Title: khpA (RNA-binding protein KhpA), Bacillus subtilis [O31738]

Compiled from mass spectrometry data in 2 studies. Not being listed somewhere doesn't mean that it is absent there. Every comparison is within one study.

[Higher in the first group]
  3% ethanol (60 min) vs untreated, in rsbRA/rsbS stop-codon strain — Bacillus subtilis PY79 cells with stop codons in rsbRA and rsbS and deletion of other stressosome components — 1.7x (n=3)
  ymcA deletion vs wild type, before heat shock — Bacillus subtilis cultures grown in LB medium at 37 °C — quantified only in ymcA 0 min (n=3)

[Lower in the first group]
  3% ethanol (60 min) vs untreated — Bacillus subtilis PY79 wild-type cells — 1.5x (n=3)